Title: actr2a (Actin-related protein 2-A) in Danio rerio

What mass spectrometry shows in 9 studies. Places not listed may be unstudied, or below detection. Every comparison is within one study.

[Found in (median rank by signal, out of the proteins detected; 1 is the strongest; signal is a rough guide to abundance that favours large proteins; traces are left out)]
- sperm [rank 440 of 4700 (1 study)]
- larva [rank 750 of 6000 (1 study)]
- retina [rank 460 of 1300 (1 study)]
- larval trunk [rank 1100 of 5700 (1 study)]
- testis [rank 630 of 1100 (1 study)]
- eye [rank 1100 of 2700 (1 study)]
- embryo [rank 1700 of 5700 (2 studies, 1200 to 2100)]
- PAC2 cells [rank 3600 of 6400 (1 study)]

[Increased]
- bbs1 knockout vs wild type, in whole eyes of adult zebrafish: 2.2× (n=4)